**wdr3 (WD repeat-containing protein 3) in Danio rerio**

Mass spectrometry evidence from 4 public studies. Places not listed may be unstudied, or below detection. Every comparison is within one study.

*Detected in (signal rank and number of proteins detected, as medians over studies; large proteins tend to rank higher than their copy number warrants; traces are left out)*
• larval trunk — rank 2100 of 5700 (1 study)
• larva — rank 2900 of 6000 (1 study)
• liver — rank 3400 of 5200 (1 study)
• PAC2 cells — rank 3900 of 6400 (1 study)

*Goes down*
• day 28 (late stationary phase) vs day 4 (early exponential phase) — zebrafish PAC2 embryonic cell line cultured cells — 1.5x (n=3)
• day 18 (early stationary phase) vs day 7 (mid-exponential phase) — zebrafish PAC2 embryonic cell line cultured cells — 1.7x (n=3)